== Ints6l Integrator complex subunit 6-like in Mus musculus [Q8BND4] ==

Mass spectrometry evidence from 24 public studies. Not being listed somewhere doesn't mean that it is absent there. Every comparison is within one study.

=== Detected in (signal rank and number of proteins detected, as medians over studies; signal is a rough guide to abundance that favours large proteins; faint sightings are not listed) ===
kidney tubules — #990 of 6600 (1 study)
MIN6 cells — #1200 of 8300 (1 study)
mast cells — #3500 of 6600 (1 study)
J774A.1 cells — #3400 of 5900 (1 study)
microglia — #3800 of 7200 (4 studies, 680 to 4400)
IMG microglial cells — #4500 of 8300 (1 study)
blood progenitor cells — #4500 of 8300 (1 study)
testis — #5000 of 8900 (2 studies, 4400 to 5700)
RAW264.7 cells — #4200 of 6200 (1 study)
colon epithelial cells — #4800 of 7700 (1 study)
thymus — #5100 of 8000 (1 study)
Th2 cells — #4900 of 7200 (2 studies)
anterior presomitic mesoderm — #5300 of 7800 (1 study)
bone marrow-derived macrophages — #5400 of 7800 (1 study)

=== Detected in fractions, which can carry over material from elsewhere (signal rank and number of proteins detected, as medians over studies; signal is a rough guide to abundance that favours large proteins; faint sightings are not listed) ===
bone marrow, membranes — #890 of 8500 (1 study)

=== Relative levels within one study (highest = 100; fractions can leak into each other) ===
microglia 100, cultured microglia 21, BV-2 cells 11

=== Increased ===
CD8+ T cells from wild-type mice; CD3/CD28 stimulation for 48 h vs not stimulated, Foxk1 knockout: quantified only in KO 48 h (n=4)
mouse EPP2 pancreatic cancer cells with doxycycline-induced Cas9; Elp3 knockout vs control, both with 50 nM rapamycin: 1.7× (n=5)
mouse EPP2 pancreatic cancer cells with doxycycline-induced Cas9; 50 nM rapamycin (40 h) vs DMSO in Elp3 knockout cells: 1.5× (n=5)
mouse embryonic stem cell-derived gastruloids; 96 h vs 0 h: quantified only in 96 h (n=3)
mouse embryonic stem cell-derived gastruloids; 120 h vs 0 h: quantified only in 120 h (n=3)
distant normal liver tissue of mice with hepatocellular carcinoma; HCC recurrence vs no recurrence: 1.7× (n=7)

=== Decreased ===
primary B cells from mouse lymph nodes, activated in culture; rapamycin vs no rapamycin, both with anti-IgM + anti-CD40 + IL-4: 3× (n=3)
cultured primary mouse mast cells; IgE and IL-4 vs untreated: 1.7× (n=4)